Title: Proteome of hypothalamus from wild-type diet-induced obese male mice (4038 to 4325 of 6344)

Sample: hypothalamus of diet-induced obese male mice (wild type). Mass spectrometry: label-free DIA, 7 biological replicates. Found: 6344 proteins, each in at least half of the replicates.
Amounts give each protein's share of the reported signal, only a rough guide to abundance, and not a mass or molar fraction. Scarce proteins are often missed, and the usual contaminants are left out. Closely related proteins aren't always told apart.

Aladin (Aaas): 18 ppm, detected in 6 of 7; Dipeptidyl peptidase 2 (Dpp7): 18 ppm, detected in 6 of 7; Inner nuclear membrane protein Man1 (Lemd3): 18 ppm, detected in 6 of 7; Nuclear pore complex protein Nup98-Nup96 (Nup98): 18 ppm; Negative elongation factor B (Nelfb): 18 ppm; tRNA methyltransferase 10 homolog C (Trmt10c): 18 ppm; Sialate O-acetylesterase (Siae): 18 ppm; NADPH-dependent 3-demethoxyubiquinone 3-hydroxylase, mitochondrial (Coq7): 18 ppm; SH3 and PX domain-containing protein 2B (Sh3pxd2b): 18 ppm; Serine/threonine-protein kinase 4 (Stk4): 18 ppm; Peroxisomal membrane protein PEX14 (Pex14): 18 ppm; Protein deacetylase HDAC6 (Hdac6): 18 ppm; Mineralization regulator ANKH (Ankh): 18 ppm; Exopolyphosphatase PRUNE1 (Prune1): 18 ppm; Zinc finger protein 219 (Znf219): 18 ppm, detected in 6 of 7; Charged multivesicular body protein 2a (Chmp2a): 18 ppm, detected in 6 of 7; Caveolin-1 (Cav1): 18 ppm; Geranylgeranyl transferase type-2 subunit beta (Rabggtb): 18 ppm; Ataxin-2 (Atxn2): 18 ppm; Nuclear cap-binding protein subunit 3 (Ncbp3): 18 ppm; Glutamate receptor-interacting protein 1 (Grip1): 18 ppm; Sodium-dependent serotonin transporter (Slc6a4): 18 ppm, detected in 6 of 7; Threonine--tRNA ligase, mitochondrial (Tars2): 18 ppm; Serine/threonine-protein phosphatase 4 catalytic subunit (Ppp4c): 18 ppm; Solute carrier family 35 member E1 (Slc35e1): 18 ppm, detected in 6 of 7; Glutamate receptor 1 (Gria1): 18 ppm; Haloacid dehalogenase-like hydrolase domain-containing 5 (Hdhd5): 18 ppm, detected in 6 of 7; Microfibrillar-associated protein 1A (Mfap1a/Mfap1b): 18 ppm; Mitochondrial carnitine/acylcarnitine carrier protein (Slc25a20): 18 ppm; Prothrombin (F2): 18 ppm.
Probable E3 ubiquitin-protein ligase DTX3 (Dtx3): 18 ppm, detected in 6 of 7; Rho guanine nucleotide exchange factor 1 (Arhgef1): 18 ppm; Ribosomal protein S6 kinase beta-1 (Rps6kb1): 18 ppm; Guanine nucleotide-binding protein subunit alpha-12 (Gna12): 18 ppm; Zinc fingers and homeoboxes protein 1 (Zhx1): 18 ppm, detected in 6 of 7; Laminin subunit alpha-4 (Lama4): 18 ppm; MAP/microtubule affinity-regulating kinase 4 (Mark4): 18 ppm; Ubiquitin carboxyl-terminal hydrolase MINDY-2 (Mindy2): 18 ppm; PAT complex subunit CCDC47 (Ccdc47): 18 ppm; 3-oxoacyl-[acyl-carrier-protein] synthase, mitochondrial (Oxsm): 18 ppm; cGMP-dependent protein kinase 2 (Prkg2): 18 ppm; N-acetylglucosamine-6-sulfatase (Gns): 18 ppm; Golgin subfamily A member 3 (Golga3): 18 ppm; Isoform of Q8C4X2, Non-specific serine/threonine protein kinase (Csnk1g3): 17 ppm; Protein transport protein Sec61 subunit alpha isoform 1 (Sec61a1): 17 ppm; Filamin-B (Flnb): 17 ppm; Chromobox protein homolog 1 (Cbx1): 17 ppm, detected in 6 of 7; Tyrosine-protein kinase BAZ1B (Baz1b): 17 ppm; Phosphorylase b kinase gamma catalytic chain, liver/testis isoform (Phkg2): 17 ppm, detected in 6 of 7; Glypican-6 (Gpc6): 17 ppm; Motile sperm domain-containing protein 2 (Mospd2): 17 ppm, detected in 6 of 7; REST corepressor 1 (Rcor1): 17 ppm; Mitochondrial pyruvate carrier 1 (Mpc1): 17 ppm; ER membrane protein complex subunit 1 (Emc1): 17 ppm, detected in 6 of 7; Unconventional myosin-Ic (Myo1c): 17 ppm; General transcription factor IIF subunit 2 (Gtf2f2): 17 ppm; General transcription factor IIF subunit 1 (Gtf2f1): 17 ppm; WD_REPEATS_REGION domain-containing protein (Aamp): 17 ppm; Desumoylating isopeptidase 1 (Desi1): 17 ppm; Mitochondrial dicarboxylate carrier (Slc25a10): 17 ppm.
Lysophosphatidylcholine acyltransferase 1 (Lpcat1): 17 ppm, detected in 6 of 7; Carbonic anhydrase 4 (Ca4): 17 ppm; Aspartate--tRNA ligase, mitochondrial (Dars2): 17 ppm; Serine/threonine-protein phosphatase 6 regulatory ankyrin repeat subunit A (Ankrd28): 17 ppm; Forkhead box protein K1 (Foxk1): 17 ppm, detected in 4 of 7; Ufm1-specific protease 1 (Ufsp1): 17 ppm, detected in 6 of 7; FYVE, RhoGEF and PH domain-containing protein 4 (Fgd4): 17 ppm; Isoform of Q8R3I3, Conserved oligomeric Golgi complex subunit 6 (Cog6): 17 ppm; Ras-related protein Rap-2c (Rap2c): 17 ppm, detected in 6 of 7; Protein transport protein Sec16A (Sec16a): 17 ppm; Netrin receptor UNC5B (Unc5b): 17 ppm, detected in 6 of 7; Small ribosomal subunit protein uS2m (Mrps2): 17 ppm, detected in 6 of 7; Integrator complex subunit 3 (Ints3): 17 ppm; 3-oxoacyl-[acyl-carrier-protein] reductase (Cbr4): 17 ppm; Ankyrin repeat- and BTB/POZ domain-containing protein 3 (Abtb3): 17 ppm, detected in 6 of 7; Endothelial differentiation-related factor 1 (Edf1): 17 ppm; Sorting nexin-32 (Snx32): 17 ppm, detected in 6 of 7; Phosducin-like protein 3 (Pdcl3): 17 ppm; Sorting nexin-17 (Snx17): 17 ppm, detected in 4 of 7; tRNA (guanine(6)-N(2))-methyltransferase THUMP3 (Thumpd3): 17 ppm; DNA-directed RNA polymerase II subunit GRINL1A (Polr2m): 17 ppm, detected in 6 of 7; Polypeptide N-acetylgalactosaminyltransferase 16 (Galnt16): 17 ppm, detected in 6 of 7; Acyl-CoA synthetase short-chain family member 3, mitochondrial (Acss3): 17 ppm; Neurensin-1 (Nrsn1): 17 ppm, detected in 6 of 7; Epidermal growth factor receptor kinase substrate 8-like protein 2 (Eps8l2): 17 ppm; Cystathionine gamma-lyase (Cth): 17 ppm; Charged multivesicular body protein 6 (Chmp6): 17 ppm, detected in 6 of 7; RalA-binding protein 1 (Ralbp1): 17 ppm; Isoform of E9PXQ7, Protocadherin 10 (Pcdh10): 17 ppm; Isoform of A0A0A6YXW6, Immunoglobulin heavy constant alpha (Igha): 17 ppm.
Mevalonate kinase (Mvk): 17 ppm; MAP kinase-activated protein kinase 2 (Mapkapk2): 17 ppm, detected in 6 of 7; 2-aminoethanethiol dioxygenase (Ado): 17 ppm; TLE family member 5 (Tle5): 17 ppm, detected in 6 of 7; Peptidyl-prolyl cis-trans isomerase FKBP5 (Fkbp5): 17 ppm; [F-actin]-monooxygenase MICAL3 (Mical3): 17 ppm; Protein PBDC1 (Pbdc1): 17 ppm; Elongator complex protein 5 (Elp5): 17 ppm, detected in 6 of 7; Arf-GAP with Rho-GAP domain, ANK repeat and PH domain-containing protein 2 (Arap2): 17 ppm; Peptidyl-prolyl cis-trans isomerase-like 1 (Ppil1): 17 ppm, detected in 6 of 7; Xylulose kinase (Xylb): 17 ppm; Disks large homolog 2 (Dlg2): 17 ppm; Cytochrome c oxidase assembly factor 7 (Coa7): 17 ppm; Protein Hook homolog 1 (Hook1): 17 ppm; Protein shisa-7 (Shisa7): 17 ppm; Lysosomal acid lipase/cholesteryl ester hydrolase (Lipa): 17 ppm; Phosphoglycerate mutase 2 (Pgam2): 17 ppm; Glutathione hydrolase 1 proenzyme (Ggt1): 17 ppm, detected in 6 of 7; Acidic fibroblast growth factor intracellular-binding protein (Fibp): 17 ppm; FGFR1 oncogene partner 2 homolog (Fgfr1op2): 17 ppm, detected in 6 of 7; Phosphopantothenate--cysteine ligase (Ppcs): 17 ppm; Hemoglobin subunit beta-2 (Hbb-b2): 17 ppm, detected in 6 of 7; Solute carrier family 12 member 4 (Slc12a4): 17 ppm; Presenilin-associated rhomboid-like protein, mitochondrial (Parl): 17 ppm; Protein HEXIM1 (Hexim1): 17 ppm; Tetratricopeptide repeat protein 39B (Ttc39b): 17 ppm; Isoform of Q62288, Sparc/osteonectin, cwcv and kazal-like domains proteoglycan 1 (Spock1): 17 ppm; Phosphodiesterase (Pde4b): 17 ppm; Zinc-regulated GTPase metalloprotein activator 1 (Zng1): 17 ppm; Isoform of E9Q3H6, Polyketide_cyc domain-containing protein (Coq10a): 17 ppm, detected in 6 of 7.
E3 ubiquitin-protein ligase LRSAM1 (Lrsam1): 17 ppm; Serpin B8 (Serpinb8): 17 ppm, detected in 6 of 7; Uncharacterized protein CXorf38 homolog (MGI:1916405): 17 ppm, detected in 6 of 7; Molybdopterin synthase catalytic subunit (Mocs2): 17 ppm; Phospholipase A and acyltransferase 3 (Plaat3): 17 ppm; Glutaredoxin-1 (Glrx): 17 ppm, detected in 6 of 7; 5'-AMP-activated protein kinase subunit gamma-2 (Prkag2): 17 ppm; Prepronociceptin (Pnoc): 17 ppm; Proteasome activator complex subunit 2 (Psme2): 17 ppm; Zinc finger C3HC-type protein 1 (Zc3hc1): 17 ppm; Mitogen-activated protein kinase kinase kinase kinase 3 (Map4k3): 17 ppm; 26S proteasome non-ATPase regulatory subunit 10 (Psmd10): 17 ppm; Cytoplasmic polyadenylation element-binding protein 4 (Cpeb4): 17 ppm, detected in 6 of 7; Isoform of P97789, 5'-3' exoribonuclease 1 (Xrn1): 17 ppm; Low-density lipoprotein receptor-related protein 1B (Lrp1b): 17 ppm; Bifunctional polynucleotide phosphatase/kinase (Pnkp): 16 ppm, detected in 6 of 7; Isoform of P11103, Poly (Parp1): 16 ppm; Cysteine sulfinic acid decarboxylase (Csad): 16 ppm; Ankyrin repeat domain-containing protein 13D (Ankrd13d): 16 ppm; Beta-secretase 1 (Bace1): 16 ppm; E3 ubiquitin-protein ligase MYCBP2 (Mycbp2): 16 ppm; Collagen alpha-1(XVIII) chain (Col18a1): 16 ppm, detected in 6 of 7; Cytoplasmic protein NCK2 (Nck2): 16 ppm; Transducin beta-like protein 2 (Tbl2): 16 ppm; Alpha- and gamma-adaptin-binding protein p34 (Aagab): 16 ppm; E3 UFM1-protein ligase 1 (Ufl1): 16 ppm, detected in 6 of 7; Zinc phosphodiesterase ELAC protein 2 (Elac2): 16 ppm; Splicing factor 3A subunit 1 (Sf3a1): 16 ppm; Plexin-D1 (Plxnd1): 16 ppm; Mitochondrial protein C2orf69 homolog (MGI:1920717): 16 ppm, detected in 6 of 7.
Membrane-associated phosphatidylinositol transfer protein 2 (Pitpnm2): 16 ppm; RanBP-type and C3HC4-type zinc finger-containing protein 1 (Rbck1): 16 ppm, detected in 6 of 7; Phospholipase ABHD3 (Abhd3): 16 ppm; Protein Red (Ik): 16 ppm; Protein S100-A9 (S100a9): 16 ppm; Prenylcysteine oxidase 1-like (Pcyox1l): 16 ppm; Ufm1-specific protease 2 (Ufsp2): 16 ppm; Cadherin-5 (Cdh5): 16 ppm, detected in 6 of 7; Anaphase-promoting complex subunit CDC26 (Cdc26): 16 ppm; Trafficking protein particle complex subunit 14 (Trappc14): 16 ppm, detected in 6 of 7; Tax1-binding protein 1 homolog (Tax1bp1): 16 ppm; RNA-binding protein 42 (Rbm42): 16 ppm; Annexin A4 (Anxa4): 16 ppm; Broad substrate specificity ATP-binding cassette transporter ABCG2 (Abcg2): 16 ppm; Myosin-2 (Myh2): 16 ppm, detected in 5 of 7; Sorting nexin-13 (Snx13): 16 ppm; Prefoldin subunit 5 (Pfdn5): 16 ppm; BAG family molecular chaperone regulator 5 (Bag5): 16 ppm; Metastasis-associated protein MTA2 (Mta2): 16 ppm; ATP-dependent RNA helicase DHX29 (Dhx29): 16 ppm; Vacuolar protein sorting-associated protein 52 homolog (Vps52): 16 ppm; Hamartin (Tsc1): 16 ppm; Ribosome quality control complex subunit NEMF (Nemf): 16 ppm; Tomoregulin-1 (Tmeff1): 16 ppm; Ribonucleoside-diphosphate reductase subunit M2 B (Rrm2b): 16 ppm; WD repeat domain phosphoinositide-interacting protein 1 (Wipi1): 16 ppm; AT-rich interactive domain-containing protein 1B (Arid1b): 16 ppm; Rab-GAP TBC domain-containing protein (Tbc1d19): 16 ppm, detected in 6 of 7; Rab GTPase-activating protein 1-like (Rabgap1l): 16 ppm; BAG family molecular chaperone regulator 3 (Bag3): 16 ppm.
E3 ubiquitin-protein ligase RNF123 (Rnf123): 16 ppm; Probable E3 ubiquitin-protein ligase HERC4 (Herc4): 16 ppm; Protein zer-1 homolog (Zer1): 16 ppm; G-protein coupled receptor-associated sorting protein 2 (Gprasp2): 16 ppm; Peroxisomal 2,4-dienoyl-CoA reductase [(3E)-enoyl-CoA-producing] (Decr2): 16 ppm, detected in 6 of 7; Apoptotic chromatin condensation inducer in the nucleus (Acin1): 16 ppm; Coronin-6 (Coro6): 16 ppm; Glutathione S-transferase 3, mitochondrial (Mgst3): 16 ppm; Isoform of E9QA15, Caldesmon 1 (Cald1): 16 ppm; THO complex subunit 3 (Thoc3): 16 ppm, detected in 6 of 7; Protein TANC2 (Tanc2): 16 ppm; Centrosomal protein of 41 kDa (Cep41): 16 ppm; Nuclear pore complex protein Nup85 (Nup85): 16 ppm; SNW domain-containing protein 1 (Snw1): 16 ppm; Merlin (Nf2): 16 ppm; Phospholipid transfer protein (Pltp): 16 ppm; PDZ domain-containing protein GIPC1 (Gipc1): 16 ppm; Dymeclin (Dym): 16 ppm, detected in 6 of 7; Mitogen-activated protein kinase kinase kinase 4 (Map3k4): 16 ppm; Zinc finger and BTB domain-containing protein 20 (Zbtb20): 16 ppm; Glycogen phosphorylase, liver form (Pygl): 16 ppm; Ras-related protein Rab-3B (Rab3b): 16 ppm; Protein FAM117B (Fam117b): 16 ppm, detected in 6 of 7; Isoform of P70429, Ena/VASP-like protein (Evl): 16 ppm; Beta_elim_lyase domain-containing protein (Tha1): 16 ppm, detected in 6 of 7; Cytochrome P450 CYP2J9 (Cyp2j9): 16 ppm, detected in 6 of 7; Family with sequence similarity 171, member A1 (Fam171a1): 16 ppm; Peroxisomal acyl-coenzyme A oxidase 1 (Acox1): 16 ppm; Exportin-4 (Xpo4): 16 ppm, detected in 6 of 7; Protein CEBPZOS (Cebpzos): 16 ppm.
ATP-dependent DNA/RNA helicase DHX36 (Dhx36): 16 ppm; Translation initiation factor eIF2B subunit epsilon (Eif2b5): 16 ppm; Grancalcin (Gca): 16 ppm, detected in 6 of 7; Trans-1,2-dihydrobenzene-1,2-diol dehydrogenase (Dhdh): 16 ppm; NAD-capped RNA hydrolase NUDT12 (Nudt12): 16 ppm; Zinc finger FYVE domain-containing protein 1 (Zfyve1): 16 ppm; Xaa-Pro aminopeptidase 3 (Xpnpep3): 16 ppm; Alpha-ketoglutarate-dependent dioxygenase alkB homolog 7, mitochondrial (Alkbh7): 16 ppm, detected in 6 of 7; Ribosome-recycling factor, mitochondrial (Mrrf): 16 ppm, detected in 4 of 7; Kinase suppressor of Ras 2 (Ksr2): 16 ppm; Teneurin-2 (Tenm2): 16 ppm; DNA-directed RNA polymerase II subunit RPB3 (Polr2c): 16 ppm, detected in 6 of 7; Netrin receptor UNC5C (Unc5c): 16 ppm, detected in 6 of 7; UBX domain-containing protein 7 (Ubxn7): 16 ppm; Phagosome assembly factor 1 (Phaf1): 16 ppm; Golgi SNAP receptor complex member 2 (Gosr2): 16 ppm; Pleckstrin homology domain-containing family O member 2 (Plekho2): 16 ppm; Potassium/sodium hyperpolarization-activated cyclic nucleotide-gated channel 1 (Hcn1): 16 ppm; NAD(P)H pyrophosphatase NUDT13, mitochondrial (Nudt13): 16 ppm; DnaJ homolog subfamily B member 11 (Dnajb11): 16 ppm; Dipeptidyl peptidase 8 (Dpp8): 16 ppm; Copine-3 (Cpne3): 16 ppm; Serine/threonine-protein kinase STK11 (Stk11): 16 ppm, detected in 6 of 7; Zinc finger protein 330 (Znf330): 16 ppm; MARCKS-related protein (Marcksl1): 16 ppm; Ran-binding protein 10 (Ranbp10): 16 ppm, detected in 6 of 7; Exportin-T (Xpot): 16 ppm; Integrin beta-8 (Itgb8): 16 ppm; Developmentally-regulated GTP-binding protein 1 (Drg1): 16 ppm; Hexosaminidase D (Hexd): 16 ppm, detected in 6 of 7.
Cadherin-11 (Cdh11): 16 ppm; CD44 antigen (Cd44): 16 ppm, detected in 6 of 7; RNA cytosine C(5)-methyltransferase NSUN2 (Nsun2): 15 ppm; Ankyrin repeat and MYND domain-containing protein 2 (Ankmy2): 15 ppm; Protein angel homolog 2 (Angel2): 15 ppm; BCL2/adenovirus E1B 19 kDa protein-interacting protein 3 (Bnip3): 15 ppm; Transmembrane protein 178A (Tmem178a): 15 ppm, detected in 6 of 7; La-related protein 6 (Larp6): 15 ppm; Required for meiotic nuclear division protein 1 homolog (Rmnd1): 15 ppm, detected in 6 of 7; NudC domain-containing protein 2 (Nudcd2): 15 ppm; Isoform of A2AF31, Thymosin beta 15b-like (Tmsb15l): 15 ppm, detected in 4 of 7; Transmembrane emp24 domain-containing protein 2 (Tmed2): 15 ppm; Signal recognition particle receptor subunit alpha (Srpra): 15 ppm; Very-long-chain (3R)-3-hydroxyacyl-CoA dehydratase 2 (Hacd2): 15 ppm; Cadherin-4 (Cdh4): 15 ppm, detected in 6 of 7; Cytochrome P450 4X1 (Cyp4x1): 15 ppm; NPC intracellular cholesterol transporter 2 (Npc2): 15 ppm; Rab-GAP TBC domain-containing protein (Tbc1d22b): 15 ppm; 5'-AMP-activated protein kinase subunit gamma-1 (Prkag1): 15 ppm; Kv channel-interacting protein 4 (Kcnip4): 15 ppm; Isoform of A2A484, Zinc finger, MYND-type-containing 8 (Zmynd8): 15 ppm; Serine/threonine-protein phosphatase CPPED1 (Cpped1): 15 ppm; Stromal cell-derived factor 2-like protein 1 (Sdf2l1): 15 ppm; Mitochondrial adenyl nucleotide antiporter SLC25A24 (Slc25a24): 15 ppm; Translation initiation factor IF-2, mitochondrial (Mtif2): 15 ppm; DnaJ homolog subfamily C member 9 (Dnajc9): 15 ppm; Ribosomal protein S6 kinase alpha-3 (Rps6ka3): 15 ppm; Sodium-coupled neutral amino acid symporter 1 (Slc38a1): 15 ppm; RNA-binding protein Raly (Raly): 15 ppm, detected in 6 of 7; Regulator of G-protein signaling 14 (Rgs14): 15 ppm.
Cyclin-dependent kinase 5 activator 1 (Cdk5r1): 15 ppm; E3 ubiquitin-protein ligase UBR3 (Ubr3): 15 ppm; Lysosomal phospholipase A and acyltransferase (Pla2g15): 15 ppm, detected in 6 of 7; Volume-regulated anion channel subunit LRRC8C (Lrrc8c): 15 ppm; Isoform of Q8C6G8, WD repeat-containing protein 26 (Wdr26): 15 ppm; Serine/threonine-protein kinase LMTK1 (Aatk): 15 ppm; MICOS complex subunit Mic27 (Apool): 15 ppm; DENN domain-containing protein 11 (Dennd11): 15 ppm; Na(+)/citrate cotransporter (Slc13a5): 15 ppm; ATP synthase mitochondrial F1 complex assembly factor 2 (Atpaf2): 15 ppm; Unconventional myosin-Vb (Myo5b): 15 ppm, detected in 6 of 7; Death-associated protein kinase 3 (Dapk3): 15 ppm; Golgin subfamily A member 7 (Golga7): 15 ppm, detected in 6 of 7; Rho GTPase-activating protein 21 (Arhgap21): 15 ppm; Sorting nexin-16 (Snx16): 15 ppm, detected in 6 of 7; E3 ubiquitin-protein ligase RNF114 (Rnf114): 15 ppm; Mechanosensitive cation channel TMEM63B (Tmem63b): 15 ppm; Trafficking protein particle complex subunit 5 (Trappc5): 15 ppm.